Nepl13 – Neprilysin-like 13 in Drosophila melanogaster

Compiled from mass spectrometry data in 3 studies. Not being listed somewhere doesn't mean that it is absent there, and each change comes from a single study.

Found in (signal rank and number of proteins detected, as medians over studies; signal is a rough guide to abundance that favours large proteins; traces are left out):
- testis | rank 2900 of 5700 (1 study)
- larva | rank 2800 of 5100 (2 studies, 2500 to 3200)
- prepupa | rank 4000 of 6900 (1 study)